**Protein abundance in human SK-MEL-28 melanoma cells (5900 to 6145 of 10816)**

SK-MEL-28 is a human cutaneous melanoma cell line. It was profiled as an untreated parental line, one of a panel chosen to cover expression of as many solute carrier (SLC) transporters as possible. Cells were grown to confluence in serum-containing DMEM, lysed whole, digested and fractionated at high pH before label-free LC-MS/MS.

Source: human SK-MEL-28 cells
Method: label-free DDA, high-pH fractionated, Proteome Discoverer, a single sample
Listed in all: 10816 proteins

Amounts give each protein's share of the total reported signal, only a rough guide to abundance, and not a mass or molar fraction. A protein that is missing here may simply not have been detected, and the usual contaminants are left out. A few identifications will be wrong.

| gene name | name | amount (ppm) |
| --- | --- | --- |
| RXRB | Retinoic acid receptor RXR-beta | 9.3 |
| ITGA5 | Integrin alpha-5 | 9.3 |
| SPHK2 | Sphingosine kinase 2 | 9.3 |
| H2AC14 | Histone H2A type 1-J | 9.3 |
| SH2B1 | SH2B adapter protein 1 | 9.3 |
| FRMD8 | FERM domain-containing protein 8 | 9.3 |
| ARNT | Aryl hydrocarbon receptor nuclear translocator | 9.3 |
| FMC1 | Protein FMC1 homolog | 9.3 |
| SAP30 | Histone deacetylase complex subunit SAP30 | 9.3 |
| D2HGDH | D-2-hydroxyglutarate dehydrogenase, mitochondrial | 9.3 |
| TSEN15 | tRNA-splicing endonuclease subunit Sen15 | 9.3 |
| GSE1 | Genetic suppressor element 1 | 9.3 |
| TUT1 | Speckle targeted PIP5K1A-regulated poly(A) polymerase | 9.3 |
| TECPR1 | Tectonin beta-propeller repeat-containing protein 1 | 9.2 |
| PIAS4 | E3 SUMO-protein ligase PIAS4 | 9.2 |
| IFT52 | Intraflagellar transport protein 52 homolog | 9.2 |
| DCAF11 | DDB1- and CUL4-associated factor 11 | 9.2 |
| PHF1 | PHD finger protein 1 | 9.2 |
| GBA2 | Non-lysosomal glucosylceramidase | 9.2 |
| FCGBP | IgGFc-binding protein | 9.2 |
| BTD | Biotinidase | 9.2 |
| PSEN2 | Presenilin-2 | 9.2 |
| C15orf40 | UPF0235 protein C15orf40 | 9.2 |
| CHPT1 | Cholinephosphotransferase 1 | 9.2 |
| CARNMT1 | Carnosine N-methyltransferase | 9.2 |
| SELENON | Selenoprotein N | 9.2 |
| RAD54B | DNA repair and recombination protein RAD54B | 9.2 |
| STXBP4 | Syntaxin-binding protein 4 | 9.2 |
| MEX3D | RNA-binding protein MEX3D | 9.2 |
| ZNHIT1 | Zinc finger HIT domain-containing protein 1 | 9.2 |
| SPRED2 | Sprouty-related, EVH1 domain-containing protein 2 | 9.2 |
| CUTC | Copper homeostasis protein cutC homolog | 9.2 |
| STK17B | Serine/threonine-protein kinase 17B | 9.2 |
| GPN3 | GPN-loop GTPase 3 | 9.2 |
| GAS2L3 | GAS2-like protein 3 | 9.2 |
| PAPOLG | Poly(A) polymerase gamma | 9.2 |
| GDPD1 | Lysophospholipase D GDPD1 | 9.2 |
| PDZD2 | PDZ domain-containing protein 2 | 9.2 |
| SEC22A | Vesicle-trafficking protein SEC22a | 9.2 |
| PPIC | Peptidyl-prolyl cis-trans isomerase C | 9.2 |
| PSCA | Prostate stem cell antigen | 9.2 |
| TXNDC11 | Thioredoxin domain-containing protein 11 | 9.1 |
| SMAD3 | Mothers against decapentaplegic homolog 3 | 9.1 |
| NAAA | N-acylethanolamine-hydrolyzing acid amidase | 9.1 |
| CERS6 | Ceramide synthase 6 | 9.1 |
| COLEC12 | Collectin-12 | 9.1 |
| CISD3 | CDGSH iron-sulfur domain-containing protein 3, mitochondrial | 9.1 |
| COMMD6 | COMM domain-containing protein 6 | 9.1 |
| C8orf82 | UPF0598 protein C8orf82 | 9.1 |
| CDAN1 | Codanin-1 | 9.1 |
| SH2D4A | SH2 domain-containing protein 4A | 9.1 |
| UQCC1 | Ubiquinol-cytochrome c reductase complex assembly factor 1 | 9.1 |
| TMSB10 | Thymosin beta-10 | 9.1 |
| ABRAXAS1 | BRCA1-A complex subunit Abraxas 1 | 9.1 |
| RABGAP1L | Rab GTPase-activating protein 1-like | 9.1 |
| MAX | Protein max | 9.1 |
| UQCR10 | Cytochrome b-c1 complex subunit 9 | 9.1 |
| VWA5A | von Willebrand factor A domain-containing protein 5A | 9 |
| TMEM9 | Proton-transporting V-type ATPase complex assembly regulator TMEM9 | 9 |
| IL6ST | Interleukin-6 receptor subunit beta | 9 |
| ALG6 | Dolichyl pyrophosphate Man9GlcNAc2 alpha-1,3-glucosyltransferase | 9 |
| AP5B1 | AP-5 complex subunit beta-1 | 9 |
| RNF169 | E3 ubiquitin-protein ligase RNF169 | 9 |
| PARP12 | Protein mono-ADP-ribosyltransferase PARP12 | 9 |
| STK17A | Serine/threonine-protein kinase 17A | 9 |
| SERINC3 | Serine incorporator 3 | 9 |
| CDC25C | M-phase inducer phosphatase 3 | 9 |
| BRPF3 | Bromodomain and PHD finger-containing protein 3 | 9 |
| CP | Ceruloplasmin | 9 |
| BACH1 | Transcription regulator protein BACH1 | 9 |
| PDE3A | cGMP-inhibited 3',5'-cyclic phosphodiesterase 3A | 9 |
| BOD1 | Biorientation of chromosomes in cell division protein 1 | 9 |
| LRP10 | Low-density lipoprotein receptor-related protein 10 | 9 |
| CHKA | Choline kinase alpha | 9 |
| DCBLD2 | Discoidin, CUB and LCCL domain-containing protein 2 | 8.9 |
| MLF2 | Myeloid leukemia factor 2 | 8.9 |
| BLOC1S5 | Biogenesis of lysosome-related organelles complex 1 subunit 5 | 8.9 |
| MRPL55 | Large ribosomal subunit protein mL55 | 8.9 |
| SETD7 | Histone-lysine N-methyltransferase SETD7 | 8.9 |
| AGRN | Agrin | 8.9 |
| GPR89B | Golgi pH regulator B | 8.9 |
| DDA1 | DET1- and DDB1-associated protein 1 | 8.9 |
| TAB2 | TGF-beta-activated kinase 1 and MAP3K7-binding protein 2 | 8.9 |
| SLC41A3 | Solute carrier family 41 member 3 | 8.9 |
| NAB1 | NGFI-A-binding protein 1 | 8.9 |
| GPALPP1 | GPALPP motifs-containing protein 1 | 8.9 |
| CWF19L2 | CWF19-like protein 2 | 8.9 |
| TRAF7 | E3 ubiquitin-protein ligase TRAF7 | 8.9 |
| PGM2L1 | Glucose 1,6-bisphosphate synthase | 8.9 |
| HYCC1 | Hyccin | 8.9 |
| SNRPF | Small nuclear ribonucleoprotein F | 8.9 |
| MINDY1 | Ubiquitin carboxyl-terminal hydrolase MINDY-1 | 8.9 |
| MX1 | Interferon-induced GTP-binding protein Mx1 | 8.9 |
| SYP | Synaptophysin | 8.9 |
| SLBP | Histone RNA hairpin-binding protein | 8.8 |
| SLC35E1 | Solute carrier family 35 member E1 | 8.8 |
| PHF20L1 | PHD finger protein 20-like protein 1 | 8.8 |
| TMLHE | Trimethyllysine dioxygenase, mitochondrial | 8.8 |
| QSOX1 | Sulfhydryl oxidase 1 | 8.8 |
| REEP4 | Receptor expression-enhancing protein 4 | 8.8 |
| SORBS1 | Sorbin and SH3 domain-containing protein 1 | 8.8 |
| VGLL4 | Transcription cofactor vestigial-like protein 4 | 8.8 |
| SLX4 | Structure-specific endonuclease subunit SLX4 | 8.8 |
| SNIP1 | Smad nuclear-interacting protein 1 | 8.8 |
| IFRD1 | Interferon-related developmental regulator 1 | 8.8 |
| BNIP3L | BCL2/adenovirus E1B 19 kDa protein-interacting protein 3-like | 8.8 |
| BRSK2 | Serine/threonine-protein kinase BRSK2 | 8.8 |
| TIMM8B | Mitochondrial import inner membrane translocase subunit Tim8 B | 8.8 |
| RAB8B | Ras-related protein Rab-8B | 8.8 |
| RBFA | Putative ribosome-binding factor A, mitochondrial | 8.8 |
| ZCCHC3 | Zinc finger CCHC domain-containing protein 3 | 8.8 |
| MT-ATP6 | ATP synthase F(0) complex subunit a | 8.8 |
| CCDC127 | Coiled-coil domain-containing protein 127 | 8.8 |
| SPICE1 | Spindle and centriole-associated protein 1 | 8.8 |
| EIF5A2 | Eukaryotic translation initiation factor 5A-2 | 8.8 |
| RNF34 | E3 ubiquitin-protein ligase RNF34 | 8.8 |
| CCNL2 | Cyclin-L2 | 8.8 |
| TMEM63A | Mechanosensitive cation channel TMEM63A | 8.8 |
| STK35 | Serine/threonine-protein kinase 35 | 8.8 |
| SP1 | Transcription factor Sp1 | 8.8 |
| ADAM15 | Disintegrin and metalloproteinase domain-containing protein 15 | 8.8 |
| SENP2 | Sentrin-specific protease 2 | 8.7 |
| PLCL1 | Inactive phospholipase C-like protein 1 | 8.7 |
| COMMD8 | COMM domain-containing protein 8 | 8.7 |
| RTTN | Rotatin | 8.7 |
| SEC14L1 | SEC14-like protein 1 | 8.7 |
| MTF2 | Metal-response element-binding transcription factor 2 | 8.7 |
| EMSY | BRCA2-interacting transcriptional repressor EMSY | 8.7 |
| ARHGAP39 | Rho GTPase-activating protein 39 | 8.7 |
| FLVCR1 | Choline/ethanolamine transporter FLVCR1 | 8.7 |
| CLTCL1 | Clathrin heavy chain 2 | 8.7 |
| CHST3 | Carbohydrate sulfotransferase 3 | 8.7 |
| ADGRG6 | Adhesion G-protein coupled receptor G6 | 8.7 |
| MSRB2 | Methionine-R-sulfoxide reductase B2, mitochondrial | 8.7 |
| UBE2F | NEDD8-conjugating enzyme UBE2F | 8.7 |
| ENTR1 | Endosome-associated-trafficking regulator 1 | 8.7 |
| RAP2A | Ras-related protein Rap-2a | 8.7 |
| UBN2 | Ubinuclein-2 | 8.7 |
| ARHGAP22 | Rho GTPase-activating protein 22 | 8.7 |
| CENPN | Centromere protein N | 8.7 |
| BLOC1S1 | Biogenesis of lysosome-related organelles complex 1 subunit 1 | 8.7 |
| URM1 | Ubiquitin-related modifier 1 | 8.7 |
| RAB6B | Ras-related protein Rab-6B | 8.7 |
| JUNB | Transcription factor JunB | 8.7 |
| EFR3B | Protein EFR3 homolog B | 8.6 |
| STX17 | Syntaxin-17 | 8.6 |
| IFT172 | Intraflagellar transport protein 172 homolog | 8.6 |
| TRPM4 | Transient receptor potential cation channel subfamily M member 4 | 8.6 |
| R3HCC1L | Coiled-coil domain-containing protein R3HCC1L | 8.6 |
| TTC21B | Tetratricopeptide repeat protein 21B | 8.6 |
| MAST4 | Microtubule-associated serine/threonine-protein kinase 4 | 8.6 |
| MIER1 | Mesoderm induction early response protein 1 | 8.6 |
| BICD1 | Protein bicaudal D homolog 1 | 8.6 |
| REEP3 | Receptor expression-enhancing protein 3 | 8.6 |
| KDM2B | Lysine-specific demethylase 2B | 8.6 |
| UTP23 | rRNA-processing protein UTP23 homolog | 8.6 |
| NLRX1 | NLR family member X1 | 8.6 |
| NOPCHAP1 | NOP protein chaperone 1 | 8.6 |
| SFMBT1 | Scm-like with four MBT domains protein 1 | 8.6 |
| MSL2 | E3 ubiquitin-protein ligase MSL2 | 8.6 |
| MOB2 | MOB kinase activator 2 | 8.6 |
| ACOT11 | Acyl-coenzyme A thioesterase 11 | 8.6 |
| POLL | DNA polymerase lambda | 8.6 |
| NEIL2 | Endonuclease 8-like 2 | 8.6 |
| PDK2 | [Pyruvate dehydrogenase (acetyl-transferring)] kinase isozyme 2, mitochondrial | 8.6 |
| MAP3K6 | Mitogen-activated protein kinase kinase kinase 6 | 8.5 |
| REXO1 | RNA exonuclease 1 homolog | 8.5 |
| EVI5 | Ecotropic viral integration site 5 protein homolog | 8.5 |
| LRRC8B | Volume-regulated anion channel subunit LRRC8B | 8.5 |
| MYO5C | Unconventional myosin-Vc | 8.5 |
| NDUFAF5 | Arginine-hydroxylase NDUFAF5, mitochondrial | 8.5 |
| WRAP73 | WD repeat-containing protein WRAP73 | 8.5 |
| ABCB10 | ATP-binding cassette sub-family B member 10, mitochondrial | 8.5 |
| FBXW11 | F-box/WD repeat-containing protein 11 | 8.5 |
| MCUR1 | Mitochondrial calcium uniporter regulator 1 | 8.5 |
| BRCA2 | Breast cancer type 2 susceptibility protein | 8.5 |
| STK3 | Serine/threonine-protein kinase 3 | 8.5 |
| DDHD2 | Triacylglycerol hydrolase DDHD2 | 8.5 |
| QNG1 | Queuosine 5'-phosphate N-glycosylase/hydrolase | 8.5 |
| SOX6 | Transcription factor SOX-6 | 8.5 |
| OSBPL5 | Oxysterol-binding protein-related protein 5 | 8.5 |
| GABPB1 | GA-binding protein subunit beta-1 | 8.5 |
| CCNYL1 | Cyclin-Y-like protein 1 | 8.5 |
| FOSL1 | Fos-related antigen 1 | 8.5 |
| HMGCR | 3-hydroxy-3-methylglutaryl-coenzyme A reductase | 8.4 |
| BET1L | BET1-like protein | 8.4 |
| ELOF1 | Transcription elongation factor 1 homolog | 8.4 |
| ACAD10 | Acyl-CoA dehydrogenase family member 10 | 8.4 |
| ATF2 | Cyclic AMP-dependent transcription factor ATF-2 | 8.4 |
| MON1B | Vacuolar fusion protein MON1 homolog B | 8.4 |
| WDR20 | WD repeat-containing protein 20 | 8.4 |
| ABITRAM | Protein Abitram | 8.4 |
| CADPS2 | Calcium-dependent secretion activator 2 | 8.4 |
| GRPEL2 | GrpE protein homolog 2, mitochondrial | 8.4 |
| CKS2 | Cyclin-dependent kinases regulatory subunit 2 | 8.4 |
| B4GAT1 | Beta-1,4-glucuronyltransferase 1 | 8.4 |
| ABCA1 | Phospholipid-transporting ATPase ABCA1 | 8.4 |
| LAMA5 | Laminin subunit alpha-5 | 8.4 |
| GALK2 | N-acetylgalactosamine kinase | 8.4 |
| RAD17 | Cell cycle checkpoint protein RAD17 | 8.4 |
| TMEM248 | Transmembrane protein 248 | 8.4 |
| DGAT1 | Diacylglycerol O-acyltransferase 1 | 8.4 |
| BCAM | Basal cell adhesion molecule | 8.4 |
| COX7B | Cytochrome c oxidase subunit 7B, mitochondrial | 8.4 |
| DIP2A | Disco-interacting protein 2 homolog A | 8.4 |
| PDZRN3 | E3 ubiquitin-protein ligase PDZRN3 | 8.3 |
| POMK | Protein O-mannose kinase | 8.3 |
| PUSL1 | tRNA pseudouridine synthase-like 1 | 8.3 |
| FCF1 | rRNA-processing protein FCF1 homolog | 8.3 |
| SESN1 | Sestrin-1 | 8.3 |
| PHKA2 | Phosphorylase b kinase regulatory subunit alpha, liver isoform | 8.3 |
| PRKCZ | Protein kinase C zeta type | 8.3 |
| ZNF830 | Zinc finger protein 830 | 8.3 |
| ARL6 | ADP-ribosylation factor-like protein 6 | 8.3 |
| RUFY2 | RUN and FYVE domain-containing protein 2 | 8.3 |
| KDM6A | Lysine-specific demethylase 6A | 8.3 |
| TMEM79 | Transmembrane protein 79 | 8.3 |
| SIK2 | Serine/threonine-protein kinase SIK2 | 8.3 |
| COL1A1 | Collagen alpha-1(I) chain | 8.3 |
| PSD3 | PH and SEC7 domain-containing protein 3 | 8.3 |
| ITGA7 | Integrin alpha-7 | 8.3 |
| CUL9 | Cullin-9 | 8.3 |
| VEZT | Vezatin | 8.3 |
| ALG13 | UDP-N-acetylglucosamine transferase subunit ALG13 | 8.3 |
| ANKRD26 | Ankyrin repeat domain-containing protein 26 | 8.3 |
| PLCL2 | Inactive phospholipase C-like protein 2 | 8.2 |
| CNOT6L | CCR4-NOT transcription complex subunit 6-like | 8.2 |
| ZFP36L2 | mRNA decay activator protein ZFP36L2 | 8.2 |
| MEGF8 | Multiple epidermal growth factor-like domains protein 8 | 8.2 |
| STOML1 | Stomatin-like protein 1 | 8.2 |
| MED22 | Mediator of RNA polymerase II transcription subunit 22 | 8.2 |
| MED8 | Mediator of RNA polymerase II transcription subunit 8 | 8.2 |
| AGPAT2 | 1-acyl-sn-glycerol-3-phosphate acyltransferase beta | 8.2 |
| TSR2 | Pre-rRNA-processing protein TSR2 homolog | 8.2 |
| STEEP1 | STING ER exit protein | 8.2 |
| XXYLT1 | Xyloside xylosyltransferase 1 | 8.2 |
| FBXL12 | F-box/LRR-repeat protein 12 | 8.2 |
| RTEL1 | Regulator of telomere elongation helicase 1 | 8.2 |
| AP5S1 | AP-5 complex subunit sigma-1 | 8.2 |
| MAPKAPK3 | MAP kinase-activated protein kinase 3 | 8.2 |
| MEF2D | Myocyte-specific enhancer factor 2D | 8.2 |
| NDOR1 | NADPH-dependent diflavin oxidoreductase 1 | 8.2 |
| MMACHC | Cyanocobalamin reductase / alkylcobalamin dealkylase | 8.2 |
| TUBGCP5 | Gamma-tubulin complex component 5 | 8.2 |
| DVL3 | Segment polarity protein dishevelled homolog DVL-3 | 8.2 |
| SNRNP27 | U4/U6.U5 small nuclear ribonucleoprotein 27 kDa protein | 8.2 |